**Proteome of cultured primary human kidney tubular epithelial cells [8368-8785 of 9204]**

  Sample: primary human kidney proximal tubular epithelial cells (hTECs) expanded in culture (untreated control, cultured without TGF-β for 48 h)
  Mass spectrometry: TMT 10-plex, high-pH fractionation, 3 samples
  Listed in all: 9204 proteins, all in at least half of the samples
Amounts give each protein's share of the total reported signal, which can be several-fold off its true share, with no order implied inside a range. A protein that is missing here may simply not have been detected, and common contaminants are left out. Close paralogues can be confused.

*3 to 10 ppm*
  ABHD17A, Alpha/beta hydrolase domain-containing protein 17A
  ABRACL, Costars family protein ABRACL
  ACBD4, Acyl-CoA-binding domain-containing protein 4
  ADARB1, Double-stranded RNA-specific editase 1
  AKIP1, A-kinase-interacting protein 1
  ANKRD13C, Ankyrin repeat domain-containing protein 13C
  ARHGAP25, Rho GTPase-activating protein 25
  ARSD, Arylsulfatase D
  ASB7, Ankyrin repeat and SOCS box protein 7
  ASH1L, Histone-lysine N-methyltransferase ASH1L
  ATF1, Cyclic AMP-dependent transcription factor ATF-1
  ATP8A1, Phospholipid-transporting ATPase IA
  B4GALT3, Beta-1,4-galactosyltransferase 3
  BANP, Protein BANP
  BTRC, Beta-transducin repeat containing, isoform CRA_b
  CACFD1, Calcium channel flower homolog
  CARD8, Caspase recruitment domain-containing protein 8
  CDK20, Cyclin-dependent kinase 20
  CHCHD7, Coiled-coil-helix-coiled-coil-helix domain-containing protein 7
  CLK4, Dual specificity protein kinase CLK4
  CNKSR3, Connector enhancer of kinase suppressor of ras 3
  CNTLN, Centlein
  CPLANE1, Ciliogenesis and planar polarity effector 1
  DEPDC7, DEP domain-containing protein 7
  DPH3, Diphthamide biosynthesis protein 3
  DTX3, Probable E3 ubiquitin-protein ligase DTX3
  DYNC1I1, Cytoplasmic dynein 1 intermediate chain 1
  EEPD1, Endonuclease/exonuclease/phosphatase family domain-containing protein 1
  ELF2, ETS-related transcription factor Elf-2
  FAM185A, Protein FAM185A
  FAM241B, Protein FAM241B
  GATC, Glutamyl-tRNA(Gln) amidotransferase subunit C, mitochondrial
  GLCCI1, Glucocorticoid-induced transcript 1 protein
  GPATCH2, G patch domain-containing protein 2
  GSAP, Gamma-secretase-activating protein
  H3BQF6, Methyltransferase domain-containing protein
  HDAC9, Histone deacetylase 9
  HELLS, Lymphoid-specific helicase
  HMCN1, Hemicentin-1
  HOMEZ, Homeobox and leucine zipper protein Homez
  HOXB7, Homeobox protein Hox-B7
  HPDL, 4-hydroxyphenylpyruvate dioxygenase-like protein
  KANK4, KN motif and ankyrin repeat domain-containing protein 4
  KATNBL1, KATNB1-like protein 1
  KLF13, Krueppel-like factor 13
  KLHL25, Kelch-like protein 25
  KRBA1, Protein KRBA1
  LURAP1L, Leucine rich adaptor protein 1-like
  MAP3K3, Mitogen-activated protein kinase kinase kinase 3
  MAZ, Myc-associated zinc finger protein
  MCTP2, Multiple C2 and transmembrane domain-containing protein 2
  MED21, Mediator of RNA polymerase II transcription subunit 21
  MICA, MHC class I polypeptide-related sequence A
  MRM2, rRNA methyltransferase 2, mitochondrial
  MYL3, Myosin light chain 3
  NCAPD3, Condensin-2 complex subunit D3
  NDUFAF8, NADH dehydrogenase [ubiquinone] 1 alpha subcomplex assembly factor 8
  NFIL3, Nuclear factor interleukin-3-regulated protein
  PEX7, Peroxisomal targeting signal 2 receptor
  PHLPP1, PH domain leucine-rich repeat-containing protein phosphatase 1
  PIGL, N-acetylglucosaminyl-phosphatidylinositol de-N-acetylase
  PLEKHA7, Pleckstrin homology domain-containing family A member 7
  POLH, DNA polymerase eta
  POLR3K, DNA-directed RNA polymerase III subunit RPC10
  PPTC7, Protein phosphatase PTC7 homolog
  PRC1, Protein regulator of cytokinesis 1
  PRIM1, DNA primase small subunit
  PTGS2, Prostaglandin G/H synthase 2
  PTPRB, Receptor-type tyrosine-protein phosphatase beta
  RACGAP1, Rac GTPase-activating protein 1
  RGN, Regucalcin
  RNF128, E3 ubiquitin-protein ligase RNF128
  S100A14, Protein S100-A14
  SAMD12, Sterile alpha motif domain-containing protein 12
  SGSM3, Small G protein signaling modulator 3
  SHQ1, Protein SHQ1 homolog
  SLC19A1, Reduced folate transporter
  SLC25A38, Mitochondrial glycine transporter
  SLC25A40, Mitochondrial glutathione transporter SLC25A40
  SLC4A4, Electrogenic sodium bicarbonate cotransporter 1
  ST3GAL4, CMP-N-acetylneuraminate-beta-galactosamide-alpha-2,3-sialyltransferase 4
  STX11, Syntaxin-11
  THNSL2, Threonine synthase-like 2
  TNFRSF19, Tumor necrosis factor receptor superfamily member 19
  UBXN2A, UBX domain-containing protein 2A
  UGT2B7, UDP-glucuronosyltransferase 2B7
  VSIG10, V-set and immunoglobulin domain-containing protein 10
  WSB2, WD repeat and SOCS box-containing protein 2
  YOD1, Ubiquitin thioesterase OTU1
  ZBTB3, Zinc finger and BTB domain-containing protein 3
  ZBTB45, Zinc finger and BTB domain-containing protein 45
  ZBTB8A, Zinc finger and BTB domain-containing protein 8A
  ZDHHC18, Palmitoyltransferase ZDHHC18
  ZFAND5, AN1-type zinc finger protein 5
  ZFP90, Zinc finger protein 90 homolog
  ZNF136, Zinc finger protein 136
  ZNF146, Zinc finger protein OZF
  ZNF562, Zinc finger protein 562
  ZNF627, Zinc finger protein 627
  ZNF8, Zinc finger protein 8
  ZNHIT1, Zinc finger HIT domain-containing protein 1
  ZSWIM9, Uncharacterized protein ZSWIM9

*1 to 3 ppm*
  ABITRAM, Protein Abitram
  ACP5, Tartrate-resistant acid phosphatase type 5
  ACTR6, Actin-related protein 6
  ACVR1B, Activin receptor type-1B
  ADCK1, AarF domain-containing protein kinase 1
  ADGRL4, Adhesion G protein-coupled receptor L4
  ADIPOR1, Adiponectin receptor protein 1
  ADPRM, Manganese-dependent ADP-ribose/CDP-alcohol diphosphatase
  AKAP7, A-kinase anchor protein 7 isoforms alpha and beta
  AMDHD1, Probable imidazolonepropionase
  AMMECR1, Nuclear protein AMMECR1
  ANKRD13D, Ankyrin repeat domain-containing protein 13D
  ANKRD6, Ankyrin repeat domain-containing protein 6
  AP3B2, AP-3 complex subunit beta-2
  ASPHD1, Aspartate beta-hydroxylase domain-containing protein 1
  ATOSB, Atos homolog protein B
  ATP5B, ATP synthase subunit beta, mitochondrial
  AURKA, Aurora kinase A
  AZIN2, Antizyme inhibitor 2
  B3GALNT2, UDP-GalNAc:beta-1,3-N-acetylgalactosaminyltransferase 2
  BAG4, BAG family molecular chaperone regulator 4
  BBC3, Bcl-2-binding component 3, isoforms 1/2
  BBLN, Bublin coiled-coil protein
  BBS12, Chaperonin-containing T-complex member BBS12
  BCL6, B-cell lymphoma 6 protein
  BCL7B, B-cell CLL/lymphoma 7 protein family member B
  BLOC1S6, Biogenesis of lysosome-related organelles complex 1 subunit 6
  BRPF3, Bromodomain and PHD finger-containing protein 3
  C16orf87, UPF0547 protein C16orf87
  C19orf25, UPF0449 protein C19orf25
  C8orf76, Uncharacterized protein C8orf76
  CARD9, Caspase recruitment domain-containing protein 9
  CCDC77, Coiled-coil domain-containing protein 77
  CCNQ, Cyclin-Q
  CDC25B, M-phase inducer phosphatase 2
  CDK10, Cyclin-dependent kinase 10
  CDKN2B, Cyclin-dependent kinase 4 inhibitor B
  CDKN2C, Cyclin-dependent kinase 4 inhibitor C
  CEND1, Cell cycle exit and neuronal differentiation protein 1
  CENPH, Centromere protein H
  CEP128, Centrosomal protein of 128 kDa
  CEP83, Centrosomal protein of 83 kDa
  CFLAR, CASP8 and FADD-like apoptosis regulator
  CHAC2, Glutathione-specific gamma-glutamylcyclotransferase 2
  CIB1, Calcium and integrin-binding protein 1
  CILK1, Serine/threonine-protein kinase ICK
  CKS2, Cyclin-dependent kinases regulatory subunit 2
  CLIP3, CAP-Gly domain-containing linker protein 3
  CLK2, Dual-specificity protein kinase CLK2
  CLN6, Ceroid-lipofuscinosis neuronal protein 6
  CLSTN3, Calsyntenin-3
  CNKSR1, Connector enhancer of kinase suppressor of ras 1
  CNNM2, Metal transporter CNNM2
  CNTN1, Contactin-1
  COL2A1, Collagen alpha-1(II) chain
  COQ10A, Coenzyme Q-binding protein COQ10 homolog A, mitochondrial
  CPEB2, Cytoplasmic polyadenylation element-binding protein 2
  CRACR2A, EF-hand calcium-binding domain-containing protein 4B
  CRY1, Cryptochrome-1
  CTSK, Cathepsin K
  CYP1B1, Cytochrome P450 1B1
  CYREN, Cell cycle regulator of non-homologous end joining
  DAGLA, Diacylglycerol lipase-alpha
  DCAF4, DDB1- and CUL4-associated factor 4
  DGKI, Diacylglycerol kinase
  DLGAP5, Disks large-associated protein 5
  DUS4L, tRNA-dihydrouridine(20a/20b) synthase [NAD(P)+]-like
  DUSP11, RNA/RNP complex-1-interacting phosphatase
  DUSP14, Dual specificity protein phosphatase 14
  DYRK1B, Dual specificity tyrosine-phosphorylation-regulated kinase 1B
  ECT2, Protein ECT2
  ELFN2, Protein phosphatase 1 regulatory subunit 29
  EPHA3, Ephrin type-A receptor 3
  EPM2A, Laforin
  ERN1, Serine/threonine-protein kinase/endoribonuclease IRE1
  ESPNL, Espin-like protein
  F3, Tissue factor
  FAM110C, Protein FAM110C
  FAM167A, Protein FAM167A
  FBLN1, Fibulin-1
  FBRSL1, Fibrosin-1-like protein
  FBXO46, F-box only protein 46
  FLVCR2, Feline leukemia virus subgroup C receptor-related protein 2
  FOXRED2, FAD-dependent oxidoreductase domain-containing protein 2
  FRY, Protein furry homolog
  FUT10, GDP-fucose protein O-fucosyltransferase 3
  FUT4, Alpha-(1,3)-fucosyltransferase 4
  FZD1, Frizzled-1
  GALNT16, Polypeptide N-acetylgalactosaminyltransferase 16
  GBP3, Guanylate-binding protein 3
  GBP4, Guanylate-binding protein 4
  GCHFR, GTP cyclohydrolase 1 feedback regulatory protein
  GFAP, Glial fibrillary acidic protein
  GINS1, DNA replication complex GINS protein PSF1
  GINS2, DNA replication complex GINS protein PSF2
  GLUD2, Glutamate dehydrogenase 2, mitochondrial
  GMEB1, Glucocorticoid modulatory element-binding protein 1
  GNG7, Guanine nucleotide-binding protein G(I)/G(S)/G(O) subunit gamma-7
  GPAT3, Glycerol-3-phosphate acyltransferase 3
  GPATCH11, G patch domain-containing protein 11
  GRB14, Growth factor receptor-bound protein 14
  GTF2A1, Transcription initiation factor IIA subunit 1
  GXYLT2, Glucoside xylosyltransferase 2
  H7C1Q1, Cytosolic arginine sensor for mTORC1 subunit 1
  HBP1, HMG box-containing protein 1
  HDAC10, Uncharacterized protein
  HDGFRP2, Hepatoma-derived growth factor-related protein 2
  HELB, DNA helicase B
  HERC6, Probable E3 ubiquitin-protein ligase HERC6
  HMGXB3, HMG domain-containing protein 3
  HOXC10, Homeobox protein Hox-C10
  HOXC9, Homeobox protein Hox-C9
  HSPBAP1, HSPB1-associated protein 1
  IGF2, Insulin-like growth factor 2
  IKZF5, Zinc finger protein Pegasus
  IL6, Interleukin-6
  ING1, Inhibitor of growth protein 1
  ING2, Inhibitor of growth protein 2
  INO80E, INO80 complex subunit E
  INPP5E, Phosphatidylinositol polyphosphate 5-phosphatase type IV
  INSIG2, Insulin-induced gene 2 protein
  IPPK, Inositol-pentakisphosphate 2-kinase
  ITGA7, Integrin alpha-7
  JADE1, Protein Jade-1
  JDP2, Jun dimerization protein 2
  KANSL3, KAT8 regulatory NSL complex subunit 3
  KIAA0753, Protein moonraker
  KLHDC10, Kelch domain-containing protein 10
  KLHDC8B, Kelch domain-containing protein 8B
  KPTN, KICSTOR complex protein kaptin
  LAGE3, EKC/KEOPS complex subunit LAGE3
  LIFR, Leukemia inhibitory factor receptor
  LIN7B, Protein lin-7 homolog B
  LNX1, E3 ubiquitin-protein ligase LNX
  LOXL3, Lysyl oxidase homolog 3
  LRP11, Low-density lipoprotein receptor-related protein 11
  LRP2, Low-density lipoprotein receptor-related protein 2
  LRRC28, Leucine-rich repeat-containing protein 28
  LYSMD1, LysM and putative peptidoglycan-binding domain-containing protein 1
  MACIR, Macrophage immunometabolism regulator
  MAP2K5, Dual specificity mitogen-activated protein kinase kinase 5
  MED11, Mediator of RNA polymerase II transcription subunit 11
  MED9, Mediator of RNA polymerase II transcription subunit 9
  MEGF6, Multiple epidermal growth factor-like domains protein 6
  MIA2, Melanoma inhibitory activity protein 2
  MID1IP1, Mid1-interacting protein 1
  MID2, Probable E3 ubiquitin-protein ligase MID2
  MIGA2, Mitoguardin 2
  MIPOL1, MIPOL1 protein
  MIS12, Protein MIS12 homolog
  MLF1, Myeloid leukemia factor 1
  MON1A, Vacuolar fusion protein MON1 homolog A
  MPPE1, Metallophosphoesterase 1
  MRNIP, MRN complex-interacting protein
  MSANTD4, Myb/SANT-like DNA-binding domain-containing protein 4
  MSL3, MSL complex subunit 3
  MTERF1, Transcription termination factor 1, mitochondrial
  N4BP2L2, NEDD4-binding protein 2-like 2
  NABP2, SOSS complex subunit B1
  NACA4P, Putative nascent polypeptide-associated complex subunit alpha-like protein
  NAPEPLD, N-acyl-phosphatidylethanolamine-hydrolyzing phospholipase D
  NCOA1, Nuclear receptor coactivator 1
  NCR3LG1, Natural cytotoxicity triggering receptor 3 ligand 1
  NDFIP2, NEDD4 family-interacting protein 2
  NEK8, Serine/threonine-protein kinase Nek8
  NEURL3, E3 ubiquitin-protein ligase NEURL3
  NINL, Ninein-like protein
  NIPA1, Magnesium transporter NIPA1
  NIPAL2, NIPA-like protein 2
  NKAPD1, Uncharacterized protein NKAPD1
  NLRP10, NACHT, LRR and PYD domains-containing protein 10
  NR2C1, Nuclear receptor subfamily 2 group C member 1
  NXPH4, Neurexophilin-4
  OGFOD2, 2-oxoglutarate and iron-dependent oxygenase domain-containing protein 2
  OXLD1, Oxidoreductase-like domain-containing protein 1
  PABIR1, PPP2R1A-PPP2R2A-interacting phosphatase regulator 1
  PABPC5, Polyadenylate-binding protein 5
  PAQR3, Progestin and adipoQ receptor family member 3
  PARD6G, Partitioning defective 6 homolog gamma
  PCGF1, Polycomb group RING finger protein 1
  PDCD1LG2, Programmed cell death 1 ligand 2
  PGBD5, PiggyBac transposable element-derived protein 5
  PHF12, PHD finger protein 12
  PIAS1, E3 SUMO-protein ligase PIAS1
  PITPNM3, Membrane-associated phosphatidylinositol transfer protein 3
  PLEKHG1, Pleckstrin homology domain-containing family G member 1
  PLEKHH2, Pleckstrin homology domain-containing family H member 2
  PLEKHM3, Pleckstrin homology domain-containing family M member 3
  PLEKHO1, Pleckstrin homology domain-containing family O member 1
  PLPP4, Phospholipid phosphatase 4
  PLTP, Phospholipid transfer protein
  POC1A, POC1 centriolar protein homolog A
  POLD4, DNA polymerase delta subunit 4
  PPP1R12B, Protein phosphatase 1 regulatory subunit 12B
  PPP1R13B, Apoptosis-stimulating of p53 protein 1
  PPP1R14C, Protein phosphatase 1 regulatory subunit 14C
  PPP2R3C, Serine/threonine-protein phosphatase 2A regulatory subunit B'' subunit gamma
  PRR14, Proline-rich protein 14
  PRXL2C, Peroxiredoxin-like 2C
  PSEN2, Presenilin-2
  PSMG4, Proteasome assembly chaperone 4
  QSER1, Glutamine and serine-rich protein 1
  RAB25, Ras-related protein Rab-25
  RASA4B, Putative Ras GTPase-activating protein 4B
  RCBTB2, RCC1 and BTB domain-containing protein 2
  RDH10, Retinol dehydrogenase 10
  RELN, Reelin
  REX1BD, Required for excision 1-B domain-containing protein
  RGS4, Regulator of G-protein signaling 4
  RHBDD2, Rhomboid domain-containing protein 2
  RILP, Rab-interacting lysosomal protein
  RIMKLB, Beta-citrylglutamate synthase B
  RIT1, GTP-binding protein Rit1
  RLIM, E3 ubiquitin-protein ligase RLIM
  RNF166, RING finger protein 166
  RNF187, E3 ubiquitin-protein ligase RNF187
  RPAIN, RPA-interacting protein
  S100A9, Protein S100-A9
  SAMD14, Sterile alpha motif domain-containing protein 14
  SAMTOR, S-adenosylmethionine sensor upstream of mTORC1
  SETD5, Histone-lysine N-methyltransferase SETD5
  SGK1, Serine/threonine-protein kinase Sgk1
  SH2D5, SH2 domain-containing protein 5
  SH3RF2, E3 ubiquitin-protein ligase SH3RF2
  SH3TC1, SH3 domain and tetratricopeptide repeat-containing protein 1
  SHISA2, Protein shisa-2 homolog
  SHISA9, Protein shisa-9
  SLC15A3, Solute carrier family 15 member 3
  SLC19A2, Thiamine transporter 1
  SLC25A28, Mitoferrin-2
  SLC25A36, Solute carrier family 25 member 36
  SLC41A2, Solute carrier family 41 member 2
  SLC46A1, Proton-coupled folate transporter
  SLC5A3, Sodium/myo-inositol cotransporter
  SLC9B2, Mitochondrial sodium/hydrogen exchanger 9B2
  SMAD1, Mothers against decapentaplegic homolog 1
  SNAP91, Clathrin coat assembly protein AP180
  SNX21, Sorting nexin-21
  SOCS6, Suppressor of cytokine signaling 6
  SOX13, Transcription factor SOX-13
  SOX4, Transcription factor SOX-4
  SPATA13, Spermatogenesis-associated protein 13
  SPC24, Kinetochore protein Spc24
  SPEG, Striated muscle preferentially expressed protein kinase
  SPRED1, Sprouty-related, EVH1 domain-containing protein 1
  SS18L1, Calcium-responsive transactivator
  SSBP4, Single-stranded DNA-binding protein 4
  SSX2IP, Afadin- and alpha-actinin-binding protein
  ST13P4, Putative protein FAM10A4
  SUV39H2, Histone-lysine N-methyltransferase SUV39H2
  TAB3, TGF-beta-activated kinase 1 and MAP3K7-binding protein 3
  TAF1C, TATA box-binding protein-associated factor RNA polymerase I subunit C
  TAF3, Transcription initiation factor TFIID subunit 3
  TCEA2, Transcription elongation factor A protein 2
  TCF7L2, Transcription factor 7-like 2
  TCP11L2, T-complex protein 11-like protein 2
  TEAD2, Transcriptional enhancer factor TEF-4
  TENT4A, Terminal nucleotidyltransferase 4A
  TGIF1, Homeobox protein TGIF1
  TMEM120B, Transmembrane protein 120B
  TMEM143, Transmembrane protein 143
  TMEM147, BOS complex subunit TMEM147
  TMEM17, Transmembrane protein 17
  TMEM35A, Novel acetylcholine receptor chaperone
  TMEM38B, Trimeric intracellular cation channel type B
  TMEM45A, Transmembrane protein 45A
  TMEM98, Transmembrane protein 98
  TMTC2, Protein O-mannosyl-transferase TMTC2
  TNK1, Non-receptor tyrosine-protein kinase TNK1
  TNRC18, Trinucleotide repeat-containing gene 18 protein
  TONSL, Tonsoku-like protein
  TP53INP2, Tumor protein p53-inducible nuclear protein 2
  TPRA1, Transmembrane protein adipocyte-associated 1
  TRIM35, E3 ubiquitin-protein ligase TRIM35
  TRNAU1AP, tRNA selenocysteine 1-associated protein 1
  TUBE1, Tubulin epsilon chain
  TXNDC15, Thioredoxin domain-containing protein 15
  TYSND1, Peroxisomal leader peptide-processing protease
  UNC79, Protein unc-79 homolog
  USF2, Upstream stimulatory factor 2
  USP12, Ubiquitin carboxyl-terminal hydrolase 12
  USP45, Ubiquitin carboxyl-terminal hydrolase
  VAMP4, Vesicle-associated membrane protein 4
  VSTM2L, V-set and transmembrane domain-containing protein 2-like protein
  WBP1L, WW domain binding protein 1-like
  WEE1, Wee1-like protein kinase
  YIPF2, Protein YIPF2
  ZBED5, Zinc finger BED domain-containing protein 5
  ZBTB41, Zinc finger and BTB domain-containing protein 41
  ZCCHC2, Zinc finger CCHC domain-containing protein 2
  ZCCHC4, Zinc finger CCHC domain-containing protein 4
  ZCSL3, DnaJ homolog subfamily C member 24
  ZDHHC4, Palmitoyltransferase ZDHHC4
  ZFP37, Zinc finger protein 37 homolog
  ZNF131, Zinc finger protein 131
  ZNF14, Zinc finger protein 14
  ZNF175, Zinc finger protein 175
  ZNF195, Zinc finger protein 195
  ZNF219, Zinc finger protein 219
  ZNF273, Zinc finger protein 273
  ZNF286A, Zinc finger protein 286A
  ZNF331, Zinc finger protein 331
  ZNF410, Zinc finger protein 410
  ZNF43, Zinc finger protein 43
  ZNF445, Zinc finger protein 445
  ZNF503, Zinc finger protein 503
  ZNF652, Zinc finger protein 652
  ZNF70, Zinc finger protein 70
  ZNF701, Zinc finger protein 701
  ZNF703, Zinc finger protein 703
  ZNF74, Zinc finger protein 74
  ZNF749, Zinc finger protein 749
  ZNF770, Zinc finger protein 770
  ZNF777, Zinc finger protein 777
  ZSCAN20, Zinc finger and SCAN domain-containing protein 20
  ZSCAN29, Zinc finger and SCAN domain-containing protein 29